## perm-2 PERMeable eggshell, Caenorhabditis elegans

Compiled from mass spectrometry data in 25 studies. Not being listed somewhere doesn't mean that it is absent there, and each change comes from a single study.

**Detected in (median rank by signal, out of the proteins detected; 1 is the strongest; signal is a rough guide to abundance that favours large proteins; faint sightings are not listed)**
adult; no. 12 of 56 (1 study)
whole worm; no. 98 of 1400 (1 study)
adult worm; no. 310 of 2100 (1 study)
germline; no. 220 of 720 (1 study)
whole body; no. 640 of 4900 (6 studies, 220 to 2500)
whole organism; no. 900 of 4500 (5 studies, 180 to 1700)
gonad; no. 690 of 2500 (1 study)
intestine; no. 670 of 2100 (1 study)
whole animal; no. 1200 of 4700 (4 studies, 650 to 1500)
young adult; no. 1300 of 3200 (2 studies, 680 to 1900)

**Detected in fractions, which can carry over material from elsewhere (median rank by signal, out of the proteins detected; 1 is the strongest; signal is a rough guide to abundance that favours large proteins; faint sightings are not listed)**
whole-animal lysate, soluble fraction; no. 560 of 4000 (1 study)
whole animal, polysomes; no. 630 of 2900 (1 study)
whole-animal lysate, insoluble fraction; no. 610 of 2700 (1 study)

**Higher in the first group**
adult day 10 vs adult day 1 — single whole adult Caenorhabditis elegans worms — 19× (n=10)
adult day 5 vs adult day 1 — single whole adult Caenorhabditis elegans worms — 19× (n=11)
day 6 vs day 0, wild type — insoluble protein aggregates from Caenorhabditis elegans — 29× (n=3)
day 5 vs day 1 of adulthood, wild type — whole adult C. elegans worms — 3.4× (n=4)
day 15 vs day 1 of adulthood, wild type — whole adult C. elegans worms — 10× (n=4)
rpn-6 RNAi vs empty vector RNAi — whole day 5 adult Caenorhabditis elegans worms — quantified only in rpn-6 RNAi (n=3)
200 µg/mL silica nanoparticles vs water mock control — whole 4-day-old adult Caenorhabditis elegans EG1285 unc-47p::GFP GABAergic reporter worms — 1.7× (n=6)

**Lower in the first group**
mobility class C vs mobility class A — single whole aged Caenorhabditis elegans worms — 2.5× (n=10)
mobility class C vs mobility class B — single whole aged Caenorhabditis elegans worms — 2× (n=10)
added Sip1 vs no added chaperone — insoluble fraction of lysate from non-synchronized hsp-17 deletion Caenorhabditis elegans heated at 37 °C — 3.6× (n=4)
daf-2(e1370) vs wild type, both at day 15 of adulthood — whole adult C. elegans worms — 1.5× (n=4)

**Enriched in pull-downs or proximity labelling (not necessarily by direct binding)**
TurboID::PRG-1 pull-down vs TurboID::PIE-1 3'UTR control — TurboID proximity-labelling pull-downs from adult Caenorhabditis elegans — 3× (n=3)

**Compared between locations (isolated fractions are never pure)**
gonad vs intestine — Caenorhabditis elegans — 3.3× higher (n=3)